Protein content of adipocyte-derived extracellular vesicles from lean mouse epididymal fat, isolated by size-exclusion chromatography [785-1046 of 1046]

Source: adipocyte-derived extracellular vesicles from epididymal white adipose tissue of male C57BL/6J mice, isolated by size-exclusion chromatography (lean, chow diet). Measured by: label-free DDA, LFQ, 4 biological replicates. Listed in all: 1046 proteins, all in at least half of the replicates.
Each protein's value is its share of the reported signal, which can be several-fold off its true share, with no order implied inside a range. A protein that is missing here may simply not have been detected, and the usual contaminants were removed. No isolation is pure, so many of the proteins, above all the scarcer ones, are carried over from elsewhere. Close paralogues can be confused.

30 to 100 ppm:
• Abcc1: annotated in: cell membrane and basolateral cell membrane
• Acaca: annotated in: cytoplasm and cytosol
• Acsl5: annotated in: mitochondrion and endoplasmic reticulum
• Aifm1: annotated in: mitochondrion and cytoplasm
• Ano6: annotated in: cell membrane
• Ap2a2: annotated in: cell membrane and membrane
• Arf6: annotated in: cytoplasm and cytosol
• Arhgdia: annotated in: cytoplasm
• Atp6v1d: annotated in: membrane and cytoplasmic vesicle
• Atp6v1h: annotated in: cytoplasmic vesicle and clathrin-coated vesicle membrane
• B3gat3: annotated in: Golgi
• Bcam: annotated in: cell membrane
• Ccdc47: annotated in: endoplasmic reticulum and rough endoplasmic reticulum membrane
• Cd302: annotated in: membrane and cell projection
• Cdc42: annotated in: cell membrane and midbody
• Cfb: annotated in: secreted and cell surface
• Clic4: annotated in: cytoplasm and cytoskeleton
• Cox6b1: annotated in: mitochondrion
• Cpq: annotated in: endoplasmic reticulum and Golgi
• Ctsa: annotated in: lysosome
• Dpagt1: annotated in: endoplasmic reticulum
• Ech1: annotated in: mitochondrion and peroxisome
• Efemp1: annotated in: secreted and extracellular space
• Elmod2
• Emc10: annotated in: secreted and endoplasmic reticulum
• Enpp5: annotated in: secreted and membrane
• Ephx2: annotated in: cytoplasm and peroxisome
• F13a1: annotated in: cytoplasm and secreted
• Gba1: annotated in: lysosome
• Ggcx: annotated in: endoplasmic reticulum
• Ggt1: annotated in: cell membrane
• Gnptab: annotated in: Golgi
• Gpr108: annotated in: Golgi
• Ighv6-5
• Kiaa0319l: annotated in: cytoplasmic granule membrane and Golgi
• Kpnb1: annotated in: cytoplasm and nucleus
• Lipe: annotated in: cell membrane and membrane
• Lrp2: annotated in: apical cell membrane and endosome lumen
• Lrrc59: annotated in: microsome membrane and endoplasmic reticulum
• Ltbp1: annotated in: secreted and extracellular space
• Mia3: annotated in: endoplasmic reticulum
• Ndrg1: annotated in: cytoplasm and cytosol
• Ndufa12: annotated in: mitochondrion
• Opa1: annotated in: mitochondrion
• Os9: annotated in: endoplasmic reticulum
• Pc: annotated in: mitochondrion
• Plbd2: annotated in: lysosome
• Pomgnt2: annotated in: endoplasmic reticulum
• Psmd2
• Ptgs1: annotated in: microsome membrane and endoplasmic reticulum
• Rab8b: annotated in: cell membrane and cytoplasmic vesicle
• Rala: annotated in: cell membrane and cleavage furrow
• Rcn2: annotated in: endoplasmic reticulum
• Rps11: annotated in: cytoplasm and nucleus
• Rps13: annotated in: cytoplasm and nucleus
• Rtn2: annotated in: endoplasmic reticulum and sarcoplasmic reticulum membrane
• Rusf1: annotated in: membrane
• Serpinb6: annotated in: cytoplasm
• Sntb2: annotated in: membrane and cytoplasmic vesicle
• Sptlc1: annotated in: endoplasmic reticulum
• Stab1: annotated in: membrane
• Thbs1: annotated in: secreted and cell surface
• Trpv2: annotated in: cell membrane and cytoplasm
• Ugp2: annotated in: cytoplasm
• Uqcr10: annotated in: mitochondrion
• Use1: annotated in: endoplasmic reticulum
• Vti1b: annotated in: early endosome membrane and late endosome membrane
• Zmpste24: annotated in: endoplasmic reticulum and nucleus

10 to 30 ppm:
• Abcb6: annotated in: cell membrane and mitochondrion
• Abcd2: annotated in: peroxisome
• Acaa2: annotated in: mitochondrion
• Acox1: annotated in: peroxisome
• Aga: annotated in: lysosome
• Ahcy: annotated in: cytoplasm and melanosome
• Ahsg: annotated in: secreted
• Aifm2: annotated in: lipid droplet and cell membrane
• Akap12: annotated in: cytoplasm and cytoskeleton
• Akr1b1: annotated in: cytoplasm
• Aldh1a7: annotated in: cytoplasm
• Aldh2: annotated in: mitochondrion
• Alg14: annotated in: endoplasmic reticulum
• Ankh: annotated in: cell membrane
• Ano1: annotated in: apical cell membrane and presynapse
• Anxa13: annotated in: apical cell membrane and cell membrane
• Arhgap1: annotated in: cytoplasm
• Asah1: annotated in: lysosome and secreted
• Atl2: annotated in: endoplasmic reticulum
• Atp1b1: annotated in: cell membrane and apical cell membrane
• Atp5mg: annotated in: mitochondrion
• B3galt2: annotated in: Golgi
• Bltp2: annotated in: cell membrane and endoplasmic reticulum
• Capns1: annotated in: cytoplasm and cell membrane
• Cct8: annotated in: cytoplasm and cytoskeleton
• Cd109: annotated in: cell membrane
• Ces1c: annotated in: endoplasmic reticulum
• Cfl1: annotated in: nucleus and cytoplasm
• Chid1: annotated in: secreted and lysosome
• Ckm: annotated in: cytoplasm
• Col12a1: annotated in: secreted and extracellular space
• Col15a1: annotated in: secreted and extracellular space
• Col4a1: annotated in: secreted and extracellular space
• Colec12: annotated in: membrane
• Ctsd: annotated in: lysosome and melanosome
• Ctsz: annotated in: lysosome
• Cygb: annotated in: cytoplasm and nucleus
• Cyp51a1: annotated in: endoplasmic reticulum and microsome membrane
• Dcakd
• Ddah2: annotated in: cytoplasm and mitochondrion
• Dipk2a: annotated in: Golgi and cytoplasmic vesicle
• Dnaja1: annotated in: membrane and cytoplasm
• Dnajc1: annotated in: endoplasmic reticulum and nucleus
• Dysf: annotated in: cell membrane and sarcolemma
• Enpp4: annotated in: cell membrane
• Etfb: annotated in: mitochondrion
• F11r: annotated in: cell junction and tight junction
• Fam234b: annotated in: membrane and Golgi
• Fcgr2: annotated in: cell membrane and cytoplasm
• Fkbp11: annotated in: membrane
• Gaa: annotated in: lysosome
• Get1: annotated in: endoplasmic reticulum
• Gpd2: annotated in: mitochondrion
• Grhpr
• Gstm5: annotated in: cytoplasm
• Gstz1: annotated in: cytoplasm
• Hnrnph1/Hnrnph2: annotated in: nucleus and nucleoplasm
• Igha
• Igkv2-137
• Iglc3/Iglc2
• Immt: annotated in: mitochondrion
• Irgm1: annotated in: Golgi and cell membrane
• Itga3: annotated in: cell membrane and cell projection
• Itih5: annotated in: secreted
• Ivd: annotated in: mitochondrion
• Lama3: annotated in: secreted and extracellular space
• Lap3: annotated in: cytoplasm
• Lin7c/Lin7a: annotated in: cell membrane and basolateral cell membrane
• Lnpk: annotated in: endoplasmic reticulum
• Mfsd1: annotated in: lysosome
• Mgat4b: annotated in: Golgi
• Msln: annotated in: cell membrane and Golgi
• Mup11/Mup6/Mup18/…: annotated in: secreted
• Myo1d: annotated in: cytoplasm and perikaryon
• Napepld: annotated in: Golgi and early endosome membrane
• Naxd: annotated in: mitochondrion
• Ndufa10: annotated in: mitochondrion
• Ndufa6: annotated in: mitochondrion
• Ndufs2: annotated in: mitochondrion
• Ndufs5: annotated in: mitochondrion
• Ormdl2: annotated in: endoplasmic reticulum
• P4ha1: annotated in: endoplasmic reticulum
• Pacsin2: annotated in: cytoplasm and cytoskeleton
• Pcdhgc3
• Pebp1: annotated in: cytoplasm
• Pef1: annotated in: cytoplasm and endoplasmic reticulum
• Pfn1: annotated in: cytoplasm and cytoskeleton
• Pgk1: annotated in: cytoplasm and cytosol
• Pigw: annotated in: endoplasmic reticulum
• Plaat3: annotated in: cell membrane and cytoplasm
• Plod1: annotated in: rough endoplasmic reticulum membrane
• Plod3: annotated in: rough endoplasmic reticulum and endoplasmic reticulum
• Pltp: annotated in: secreted and nucleus
• Plxna1: annotated in: cell membrane
• Poglut1: annotated in: endoplasmic reticulum
• Pon1: annotated in: secreted and extracellular space
• Ppl: annotated in: cell junction and desmosome
• Ppp1ca: annotated in: cytoplasm and nucleus
• Ppp2r5a: annotated in: cytoplasm and nucleus
• Prdx2: annotated in: cytoplasm
• Prdx5: annotated in: mitochondrion and cytoplasm
• Prnp: annotated in: cell membrane and Golgi
• Psmb10: annotated in: cytoplasm and nucleus
• Psmc4: annotated in: cytoplasm and nucleus
• Psme1
• Pxdn: annotated in: secreted and extracellular space
• Rab2a: annotated in: endoplasmic reticulum and melanosome
• Rab5b: annotated in: cell membrane and early endosome membrane
• Rab5c: annotated in: cell membrane and early endosome membrane
• Rbp4: annotated in: secreted
• Reep3: annotated in: endoplasmic reticulum
• Rock2: annotated in: cytoplasm and cell membrane
• Rpl11: annotated in: nucleus and nucleolus
• Rpl30: annotated in: cytoplasm
• Rps19: annotated in: cytoplasm and nucleus
• Rragc/Rragd: annotated in: cytoplasm and nucleus
• Saa1: annotated in: secreted
• Sar1a: annotated in: endoplasmic reticulum and Golgi
• Scp2: annotated in: cytoplasm and peroxisome
• Sdha: annotated in: mitochondrion
• Sdhb: annotated in: mitochondrion
• Septin2: annotated in: cytoplasm and cytoskeleton
• Serpinc1: annotated in: secreted and extracellular space
• Sgcb: annotated in: cell membrane and sarcolemma
• Slc25a20: annotated in: mitochondrion
• Slc2a8: annotated in: cell membrane and cytoplasmic vesicle membrane
• Slc30a5: annotated in: Golgi and cytoplasmic vesicle
• Slc35b4: annotated in: endoplasmic reticulum
• Slc44a4: annotated in: membrane and apical cell membrane
• Smpd3: annotated in: Golgi and cell membrane
• Stx4: annotated in: cell membrane and cell projection
• Stx8: annotated in: membrane
• Suox: annotated in: mitochondrion
• Syvn1: annotated in: endoplasmic reticulum
• Tap1: annotated in: endoplasmic reticulum
• Tcirg1
• Them6: annotated in: secreted
• Tmem168: annotated in: nucleus
• Tmem53: annotated in: nucleus
• Tmem63a: annotated in: lysosome and early endosome membrane
• Tmem63b: annotated in: cell membrane and endoplasmic reticulum
• Tmtc3: annotated in: membrane and endoplasmic reticulum
• Tnxb
• Top1: annotated in: nucleus and nucleolus
• Tor1b: annotated in: endoplasmic reticulum and nucleus
• Ttyh2: annotated in: cell membrane
• Tubb5: annotated in: cytoplasm and cytoskeleton
• Usp9x: annotated in: cytoplasm and cytosol
• Utrn
• Vapb: annotated in: endoplasmic reticulum
• Vma21: annotated in: endoplasmic reticulum and cytoplasmic vesicle
• Wdr1: annotated in: cytoplasm and cytoskeleton

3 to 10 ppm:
• Abca3: annotated in: endosome and multivesicular body membrane
• Abhd6: annotated in: late endosome membrane and lysosome
• Acbd3: annotated in: Golgi and mitochondrion
• Ap1m1: annotated in: Golgi and cytoplasmic vesicle
• Atic: annotated in: cytoplasm and cytosol
• Atp11a: annotated in: cell membrane and early endosome
• Atp6v1g1: annotated in: apical cell membrane
• Atp9b: annotated in: Golgi
• Cct3: annotated in: cytoplasm
• Chchd6: annotated in: mitochondrion
• Clic1: annotated in: nucleus and cytoplasm
• Cnnm2: annotated in: cell membrane
• Cpt1a: annotated in: mitochondrion
• Dpp7: annotated in: lysosome and cytoplasmic vesicle
• Ext2: annotated in: Golgi and endoplasmic reticulum
• Gda
• H2-Eb1: annotated in: membrane
• Man2b1: annotated in: lysosome
• Mrps9: annotated in: mitochondrion
• Myo5a
• Myo6: annotated in: Golgi and nucleus
• Ogdh: annotated in: mitochondrion and nucleus
• P03977, Ig kappa chain V-III region 50S10.1
• Pfkl: annotated in: cytoplasm
• Psmc1: annotated in: cytoplasm and nucleus
• Psmd6
• Ptgs2: annotated in: microsome membrane and endoplasmic reticulum
• Ptk7: annotated in: membrane and cell junction
• Qsox1: annotated in: Golgi and secreted
• Ran: annotated in: nucleus and cytoplasm
• Rpl36a: annotated in: cytoplasm
• Ruvbl2: annotated in: nucleus and nucleoplasm
• Septin8: annotated in: cytoplasm and cytoskeleton
• Slc12a6/Slc12a5: annotated in: cell membrane and basolateral cell membrane
• Tmem259: annotated in: endoplasmic reticulum
• Tnpo1/Tnpo2: annotated in: cytoplasm and nucleus
• Tpm3: annotated in: cytoplasm and cytoskeleton
• Tpm4: annotated in: cytoplasm and cytoskeleton
• Trappc13
• Tsg101: annotated in: cytoplasm and early endosome membrane
• Xxylt1: annotated in: endoplasmic reticulum

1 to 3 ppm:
• Mat2a